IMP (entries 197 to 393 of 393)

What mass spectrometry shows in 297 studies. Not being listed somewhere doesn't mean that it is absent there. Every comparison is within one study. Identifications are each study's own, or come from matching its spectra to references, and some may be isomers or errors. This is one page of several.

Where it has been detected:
* lung tumor-derived cell lines (Mus musculus) | 1 study
* MPNST cell lines (Mus musculus) | 1 study
* 3T3-L1 cells (Mus musculus) | 1 study
* natural killer cells (Mus musculus) | 1 study
* astrocytes (Mus musculus) | 1 study
* small cell lung cancer cells (Mus musculus) | 1 study
* T cells (Mus musculus) | 1 study
* skeletal muscle (Oryctolagus cuniculus) | 1 study
* flag leaf (Oryza sativa) | 1 study
* gonad (Palaemon serratus) | 1 study
* hepatopancreas (Palaemon serratus) | 1 study
* muscle (Palaemon serratus) | 1 study
* red blood cells (Plasmodium falciparum with Homo sapiens) | 1 study
* cultured cells (Plasmodium falciparum) | 1 study
* infected red blood cells (Plasmodium falciparum) | 1 study
* cultured cells (Porphyromonas gingivalis) | 1 study
* hypothalamus (Rattus norvegicus) | 1 study
* retina (Rattus norvegicus) | 1 study
* renal medulla (Rattus norvegicus) | 1 study
* gastrocnemius muscle (Rattus norvegicus) | 1 study
* heart (Rattus norvegicus) | 1 study
* white adipose tissue (Rattus norvegicus) | 1 study
* kidney (Rattus norvegicus) | 1 study
* lung (Rattus norvegicus) | 1 study
* brown adipose tissue (Rattus norvegicus) | 1 study
* right atrium (Rattus norvegicus) | 1 study
* INS-1 832/13 cells (Rattus norvegicus) | 1 study
* adult female worms (Schistosoma mansoni) | 1 study
* blood plasma (Sorex araneus) | 1 study
* liver (Sus scrofa) | 1 study
* cultured cells (Trypanosoma brucei brucei) | 1 study
* cultured cells (Vibrio cholerae) | 1 study
* tadpole (Xenopus tropicalis) | 1 study
* whole tadpole (Xenopus tropicalis) | 1 study
* cecal contents (microbial community with Mus musculus) | 1 study
* lake water column (microbial community) | 1 study

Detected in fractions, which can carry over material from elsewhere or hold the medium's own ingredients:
* cultured cells, culture medium (Acutalibacter muris) | 1 study
* cultured cells, culture medium (Akkermansia muciniphila) | 1 study
* egg, polar extract (Apis mellifera) | 1 study
* cultured cells, culture medium (Bifidobacterium animalis) | 1 study
* cultured cells, culture medium (Blautia coccoides) | 1 study
* cultured cells, culture medium (Clostridium innocuum) | 1 study
* cultured cells, culture medium (Enterococcus faecalis) | 1 study
* CAR-T cells, culture medium (Homo sapiens) | 1 study
* erythrocyte culture medium, culture medium (Homo sapiens with Babesia divergens) | 1 study
* cultured cells, culture medium (Limosilactobacillus reuteri) | 1 study
* heart interstitial fluid, interstitial fluid (Mus musculus) | 1 study
* kidney interstitial fluid, interstitial fluid (Mus musculus) | 1 study
* liver interstitial fluid, interstitial fluid (Mus musculus) | 1 study
* lung interstitial fluid, interstitial fluid (Mus musculus) | 1 study
* mesenchymal stem cells, cytosol (Mus musculus) | 1 study
* mesenchymal stem cells, mitochondria (Mus musculus) | 1 study
* cultured cells, culture medium (Turicimonas muris) | 1 study

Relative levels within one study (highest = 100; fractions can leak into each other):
* Mus musculus: cerebellum 100, hippocampus 66, medulla 53, cerebral cortex 50, down to pons 14
* Mus musculus: kidney 100, liver 50, heart 31, lung 19
* Mus musculus: heart interstitial fluid interstitial fluid 100, liver interstitial fluid interstitial fluid 22, lung interstitial fluid interstitial fluid 5, kidney interstitial fluid interstitial fluid 4

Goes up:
* antimycin and myxothiazol (24 h) vs ethanol vehicle, in ScURA-expressing cells, in human 143B osteosarcoma cells: 2x (n=3)
* dimethyl-α-KG vs none, Idh3b siRNA, day 7 of differentiation, in mouse 3T3-L1 cells: 3.4x (n=3)
* 786-M1A ccRCC cells vs HK2 renal epithelial cells, in human 786-M1A clear cell renal carcinoma metastatic cells cultured in Plasmax with 2.5% FBS vs human HK2 renal proximal tubule epithelial cells cultured in Plasmax with 2.5% FBS: 2.3x (n=12)
* 786-O ccRCC cells vs HK2 renal epithelial cells, in human 786-O clear cell renal carcinoma cells cultured in Plasmax with 2.5% FBS vs human HK2 renal proximal tubule epithelial cells cultured in Plasmax with 2.5% FBS: 1.8x (n=12)
* ascorbate vs no ascorbate (24 h), in unpaired adult female Schistosoma mansoni worms cultured in vitro: 2.6x (n=5)
* gemcitabine (50 µM, 72 h) vs DMSO, in human AsPC-1 pancreatic cancer cells: 3.7x (n=5)
* gemcitabine plus IBMX vs DMSO, in human AsPC-1 pancreatic cancer cells: 2.2x (n=5)
* LPS priming and ATP stimulation vs untreated, in bone marrow-derived macrophages from mice, cultured with L929-conditioned medium: 770x (n=4)
* PTEN, TP53, CDKN2A and CDKN2B knockout vs wild type, both 4 months old, in human iPSC-derived brain organoids: 2x (n=5)
* PTEN, TP53 and NF1 knockout vs wild type, all 4 months old, in human iPSC-derived brain organoids: 1.9x (n=5)
* intestinal epithelium-specific TIGAR knockout vs wild type, both with DSS, in colon tissue of TIGAR-floxed mice: 1.8x (n=3)
* ridA knockout vs wild type, in Salmonella enterica serovar Typhimurium cells grown in M9 minimal medium: 2.1x (n=6)
* ridA Rid2 Rid7 triple knockout vs wild type, in Salmonella enterica serovar Typhimurium cells grown in M9 minimal medium: 3x (n=6)
* MIPS15 (1 µM, 5 h) vs DMSO, in cultured bloodstream-form Trypanosoma brucei brucei strain 427 cells: 2.7x (n=4)
* codY mutant vs wild type, 3 h, in Staphylococcus aureus UAMS-1 cells grown in TSB with 14 mM glucose: 2.6x (n=3)
* Clostridium innocuum culture vs uninoculated medium, in culture supernatant of Clostridium innocuum grown anaerobically in modified BHI broth vs uninoculated modified BHI broth processed like culture supernatants: 2.9x (n=4)
* Enterococcus faecalis culture vs uninoculated medium, in culture supernatant of Enterococcus faecalis grown anaerobically in modified BHI broth vs uninoculated modified BHI broth processed like culture supernatants: 1.9x (n=4)
* Blautia coccoides culture vs uninoculated medium, in culture supernatant of Blautia coccoides grown anaerobically in modified BHI broth vs uninoculated modified BHI broth processed like culture supernatants: 7.8x (n=4)
* 0.15 mM MnCl2 vs untreated, in Bacillus subtilis yqgC sodA double mutant cells grown in LB: 93x (n=3)
* yqgC sodA mutant vs wild type, both with 0.15 mM MnCl2, in Bacillus subtilis yqgC sodA double mutant cells grown in LB vs Bacillus subtilis CU1065 cells grown in LB: 62x (n=3)
* 0.15 mM MnCl2 for 60 min vs untreated, mneP mneS deletion, in Bacillus subtilis CU1065 cells grown in LB: 160x (n=3)
* 0.15 mM MnCl2 for 60 min vs untreated, yqgC sodA deletion, in Bacillus subtilis CU1065 cells grown in LB: 130x (n=3)
* 400 µM H2O2 (30 min) vs untreated, in Salmonella enterica cells grown in MOPS-glucose minimal medium: 2.7x (n=5)
* Babesia divergens infection vs uninfected, in culture supernatant of human A+ erythrocyte cultures: 10x (n=5)
* colorectal cancer vs healthy controls, in human feces: 3.2x (n=30)
* 10 Gy irradiation vs no irradiation, both saline-infused, in heart of adult mice: 2x (n=4)
* 11 Gy irradiation vs no irradiation, both saline-infused, in heart of adult mice: 2.6x (n=4)
* TRAP1 knockout vs wild type, both DMSO-treated, in human HEK293 cells: 2.5x (n=3)
* DCVC (6 h) vs untreated, in human HTR-8/SVneo trophoblast cells: 1.8x (n=5)
* DCVC (12 h) vs untreated, in human HTR-8/SVneo trophoblast cells: 1.5x (n=5)
* atovaquone (10x IC50, 2.5 h) vs untreated, drug-sensitive D6 strain, in trophozoite-stage Plasmodium falciparum-infected human red blood cells: 3x (n=3)
* 100 nM vs 2000 nM folic acid for 48 h, in human K562 cells: 2.2x (n=3)
* 50 nM vs 2000 nM folic acid for 48 h, in human K562 cells: 2.4x (n=3)
* 20 nM vs 2000 nM folic acid for 48 h, in human K562 cells: 2.3x (n=3)
* 0 nM vs 2000 nM folic acid for 48 h, in human K562 cells: 2.3x (n=3)
* Fh1 knockout vs Fh1 floxed, both with Cas9 only, in Fh1 floxed mouse kidney epithelial cells expressing Cas9: 2.2x (n=3)
* low-nutrient diet vs standard diet, in control larvae, in whole wandering third-instar larvae of Drosophila melanogaster carrying daGAL4 driver only: 7.7x (n=5)
* db/db vs WT, both exposed to room air, in lungs of 10-week-old female db/db mice vs lungs of 10-week-old female WT C57BL/6J mice: 1.7x (n=8)
* house dust mite sensitization vs saline, filtered air, in microdissected lung airways of adult male BALB/c mice: 2.8x (n=8)
* TNFα + IL1β vs vehicle, 48 h, attached, in human MDA-MB-453 breast cancer cells cultured with 13C11-tryptophan: 2.1x (n=3)
* forced suspension vs attached culture, DMSO, 24 h, in human MDA-MB-453 breast cancer cells cultured with 13C11-tryptophan: 2.3x (n=3)
* 100 nM folic acid vs 2,000 nM folic acid, both with vehicle, in mouse erythroleukemia (MEL) cells: 1.7x (n=3)
* 100 nM folic acid for 2 days vs 2,000 nM folic acid, in mouse erythroleukemia (MEL) cells in culture: 1.7x (n=4)
* BCS vs vehicle, in human MOLT16 leukemia cells: 21x (n=3)
* antimicrobials vs untreated control, in skeletal muscle of adult zebrafish: 2.2x (n=9)
* BCS vs vehicle, in human NALM6 leukemia cells: 5.1x (n=3)
* BCS vs vehicle, in human NALM6 leukemia cells: 45x (n=3)
* BCS copper chelation (6-8 days) vs vehicle, in human NALM6 B-cell acute lymphoblastic leukemia cells: 43x (n=3)
* ADDA 5 complex IV inhibitor (24 h) vs vehicle, in human NALM6 B-cell acute lymphoblastic leukemia cells: 1.8x (n=3)
* chemoresistant NCI/ADR-RES vs chemosensitive parental OVCAR-8 cells, in human NCI/ADR-RES cancer cells vs human OVCAR-8 ovarian cancer cells: 16x (n=4)
* 4 °C with agitation vs 22 °C with agitation, day 2 of storage, in donated human platelet concentrates in plasma: 2.6x (n=8)
* 4 °C with agitation vs 22 °C with agitation, day 7 of storage, in donated human platelet concentrates in plasma: 2.7x (n=8)
* 4 °C with agitation vs 22 °C with agitation, day 14 of storage, in donated human platelet concentrates in plasma: 1.8x (n=8)
* 4 °C without agitation vs 22 °C with agitation, day 2 of storage, in donated human platelet concentrates in plasma: 2.6x (n=8); this study has 2 more such comparisons
* Pgc1-alpha overexpression vs Tug1 knockdown alone, in differentiated mouse podocyte cell line cells: 2.9x (n=3)
* Prdx2 knockout vs wild type, biotin-negative cells at 15 days, in red blood cells of adult male C57BL/6 mice: 3.2x (n=4)
* 20 days vs 8 days after biotin labelling, wild-type biotin-labelled cells, in red blood cells of adult male C57BL/6 mice: 1.6x (n=4)
* 42 days of cold storage vs 1 day, in leukodepleted packed red blood cells from healthy adult donors in ACD-A/AS-3 additive solution, cold-stored: 2.4x (n=6)
* BCS vs vehicle, in human REH leukemia cells: 25x (n=3)
* 25 min ischemia with 30 min reperfusion vs non-ischemic control, in right atrial tissue of ex vivo Langendorff-perfused rat hearts: 4.5x (n=3)
* SC144 vs vehicle, both in monocrotaline rats, in right ventricular free wall of adult male rats: 3.1x (n=10)
* BCS vs vehicle, in human SEM leukemia cells: 7.5x (n=3)
* SLC31A1 knockout vs control intergenic sgRNA, both expressing RFP, in human SEM leukemia cells expressing RFP: 9.5x (n=3)
* 50 uM BCS for 14 days vs vehicle, in RFP-expressing cells, in human SEM leukemia cells expressing RFP: 5.3x (n=3)
* 50 uM BCS for 14 days vs vehicle, in AOX-overexpressing cells, in human SEM leukemia cells overexpressing AOX: 2.8x (n=3)
* BCS vs vehicle, in human SEM leukemia cells: 4.7x (n=3)
* SLC31A1 knockout vs control sgRNA, both vehicle, in human SEM leukemia cells expressing Cas9 and an SLC31A1-targeting sgRNA vs human SEM leukemia cells expressing Cas9 and a control intergenic sgRNA: 5.1x (n=3)
* BCS vs vehicle, in human SEM leukemia cells: 6.9x (n=3)
* BCS with inosine and uridine vs BCS alone, in human SEM leukemia cells: 1.6x (n=3)
* inosine and uridine vs vehicle, in human SEM leukemia cells: 4.6x (n=3)
* BCS copper chelation (6-8 days) vs vehicle, in human SEM B-cell acute lymphoblastic leukemia cells: 23x (n=3)
* Berkeley sickle cell disease model vs wild type, in spleen of aged C57BL/6 mice: 2.4x (n=8)

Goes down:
* day 7 of differentiation vs day 0, control siRNA, in mouse 3T3-L1 cells: 1.8x (n=3)
* Idh3b siRNA vs control siRNA, day 7 of differentiation, in mouse 3T3-L1 cells: 2.5x (n=3)
* doxycycline (endogenous NRF2 knockdown, full-length NRF2 rescue) vs no doxycycline, in human A549 lung cancer cells with doxycycline-inducible NRF2 shRNA and shRNA-resistant full-length NRF2: 1.6x (n=4)
* gemcitabine plus IBMX vs gemcitabine alone, in human AsPC-1 pancreatic cancer cells: 1.7x (n=5)
* 0.50% MgSO4 vs 0.01% MgSO4, in biofilms of Escherichia coli grown for 72 h in CFA medium: 2x (n=5)
* febrile malaria in transmission season vs asymptomatic infection at end of dry season, in blood plasma of Malian individuals infected with Plasmodium falciparum: 4x (n=12)
* JX06 vs no JX06, both LPS-primed and ATP-stimulated, in bone marrow-derived macrophages from mice, cultured with L929-conditioned medium: 1.6x (n=4)
* GSH1 deletion vs wild type, in Saccharomyces cerevisiae cells grown in synthetic complete medium: 2.1x (n=5)
* 15 h methionine removal vs 0 h (methionine-supplemented), in met6 knockout Saccharomyces cerevisiae CEN.PK cells: 2.9x (n=3)
* 0.15 mM MnCl2 for 60 min vs untreated, sodA deletion, in Bacillus subtilis CU1065 cells grown in LB: 3.9x (n=3)
* 0.15 mM MnCl2 for 60 min vs untreated, yqgC deletion, in Bacillus subtilis CU1065 cells grown in LB: 5.1x (n=3)
* white-fleshed vs orange-fleshed cultivars, in fruit flesh of loquat cultivars: 2.6x (n=7)
* day 7 vs day 3 post-infection, in galea homogenate supernatant from C57BL/6J mice with S. aureus craniotomy infection: 4.1x (n=5)
* day 14 vs day 3 post-infection, in galea homogenate supernatant from C57BL/6J mice with S. aureus craniotomy infection: 3.7x (n=5)
* paclitaxel (24 h) vs untreated, in human HCT-116 colorectal cancer cells: 28x (n=4)
* CHCHD10 S55L mutant vs wild type at 125 days, in heart tissue of mice: 4x (n=6)
* CHCHD10 S55L mutant vs wild type at 225 days, in heart tissue of mice: 2.9x (n=5)
* BAY 2402234 vs DMSO, in empty-vector cells, in human HOG oligodendroglioma cells expressing empty vector: 5.2x (n=8)
* BAY 2402234 vs DMSO, in IDH1 R132H cells, in human HOG oligodendroglioma cells expressing IDH1 R132H: 4.6x (n=8)
* Fragile X syndrome vs CRISPR-corrected isogenic control, in iPSC-derived forebrain excitatory neurons differentiated in culture for 4 weeks: 5.7x (n=5)
* 1000 nM methotrexate (24 h) vs vehicle, in human K562 cells: 18x (n=10)
* 100 nM vs 2,000 nM folic acid, vehicle, in human K562 cells: 1.5x (n=3)
* inosine vs vehicle, in 2,000 nM folic acid, in human K562 cells: 2x (n=3)
* SHIN1 (1.25 uM, 48 h) vs vehicle, both in 2000 nM folic acid, in human K562 cells: 1.7x (n=3)
* GF109203X (5 µM, 6 days) vs vehicle, both in 2000 nM folic acid, in human K562 cells: 1.6x (n=4)
* GF109203X (5 µM, 6 days) vs vehicle, both in 100 nM folic acid, in human K562 cells: 1.8x (n=4)
* prenatal rapamycin vs vehicle in Tsc1 knockout, in kidneys of newborn (P0) mice: 2.2x (n=5)
* chronic 1% CCl4 vs olive oil control, in liver of mice: 1.5x (n=6)
* chronic 10% CCl4 vs olive oil control, in liver of mice: 1.6x (n=6)
* acute 5% CCl4 vs olive oil control, in liver of mice: 2.9x (n=6)
* daytime feeding vs night feeding, collected at ZT11, in liver of adult male C57BL/6 mice: 4.6x (n=3)
* 24-month-old vs 3-month-old, in liver of male C57BL/6NCrl mice: 1.8x (n=7)
* GalNAc-siChREBP vs GalNAc-siCtrl, in liver of male obese-prone CD Sprague Dawley rats fed a high-fat/high-sucrose diet: 2.8x (n=4)
* hyperoxia (>95% O2) vs room air, saline-treated, in lungs of adult female C57BL/6 mice: 3.4x (n=3)
* inosine vs vehicle, both in 100 nM folic acid, in mouse erythroleukemia (MEL) cells: 1.6x (n=3)
* GF109203X vs vehicle, both at 2000 nM folic acid, in mouse erythroleukemia (MEL) cells: 4.1x (n=4)
* GF109203X vs vehicle, both at 100 nM folic acid, in mouse erythroleukemia (MEL) cells: 4.7x (n=4)
* hypoxia vs normoxia, in cytosolic fraction of mouse bone marrow mesenchymal stem cells, cultured: 2.6x (n=4)
* BCS plus copper chloride vs BCS alone, in human MOLT16 leukemia cells: 21x (n=3)
* BCS plus copper chloride vs BCS alone, in human NALM6 leukemia cells: 45x (n=3)
* Tug1 knockdown vs pLKO control, in differentiated mouse podocyte cell line cells: 3.2x (n=3)
* primary fibrolamellar carcinoma vs adjacent non-malignant liver, in tumor tissue from people with fibrolamellar carcinoma vs liver tissue from people: 3.9x (n=6)
* BCS plus copper chloride vs BCS alone, in human REH leukemia cells: 8.3x (n=3)
* monocrotaline with vehicle vs control, in right ventricular free wall of adult male rats: 2.9x (n=10)
* BCS with CuCl2 rescue vs BCS alone, in human SEM leukemia cells: 7.1x (n=3)
* AOX overexpression vs RFP, both treated with 50 uM BCS, in human SEM leukemia cells overexpressing AOX vs human SEM leukemia cells expressing RFP: 1.5x (n=3)
* pyruvate and uridine supplementation vs none, both with 50 uM BCS, in human SEM leukemia cells: 5.4x (n=3)
* pyruvate and uridine vs vehicle, in human SEM leukemia cells: 1.9x (n=3)
* pyruvate and uridine vs vehicle, in control sgRNA cells, in human SEM leukemia cells expressing Cas9 and a control intergenic sgRNA: 1.7x (n=3)
* pyruvate and uridine vs vehicle, in SLC31A1 knockout cells, in human SEM leukemia cells expressing Cas9 and an SLC31A1-targeting sgRNA: 4.3x (n=3)
* 6-mercaptopurine (24 h) vs none, both with BCS, in human SEM B-cell acute lymphoblastic leukemia cells: 1.7x (n=3)
* pasture-finished vs grain-finished, in cooked pectoralis profundus muscle of Black Angus cattle: 5.4x (n=18)
* 7 Gy irradiation vs not irradiated, both saline-infused, in spleen of mice: 1.9x (n=4)
* 9 Gy irradiation vs not irradiated, both saline-infused, in spleen of mice: 2.7x (n=4)
* 7 Gy irradiation vs not irradiated, both iron-infused, in spleen of mice: 2.4x (n=5)
* 9 Gy irradiation vs not irradiated, both iron-infused, in spleen of mice: 6.5x (n=5); this study has 2 more such comparisons
* old vs young mice, both injected with PBS, in spleen of male C57BL/6J mice: 6.8x (n=4)
* AP20187 24 h vs vehicle, wild-type ATF4, in human U2OS osteosarcoma cells with AP20187-dimerizable PERK: 1.8x (n=3)
* SLC1A1 knockout vs non-targeting control guide, in human UMRC-6 clear cell renal carcinoma cells expressing CRISPR guides: 1.6x (n=3)

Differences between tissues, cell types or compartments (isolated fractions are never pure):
* cerebellum vs cerebral cortex, in brain regions of 92-week-old wild-type C57BL/6N mice: 1.9x higher (n=16)
* galea vs brain, day 3 post-infection, in Mus musculus tissue homogenate supernatant: 8.3x higher (n=5)
* kidney vs liver, in Mus musculus: 1.9x higher (n=3)
* kidney vs liver, in Mus musculus: 2.1x higher (n=3)
* kidney vs heart, in Mus musculus: 2.3x higher (n=8)
* kidney vs heart interstitial fluid, in Mus musculus interstitial fluid: 36x lower (n=8)
* liver vs kidney, in Mus musculus: 2.6x lower (n=3)
* liver vs heart interstitial fluid, in Mus musculus interstitial fluid: 5.5x lower (n=8)
* lung vs heart, in Mus musculus: 1.6x lower (n=7)
* lung vs heart interstitial fluid, in Mus musculus interstitial fluid: 13x lower (n=8)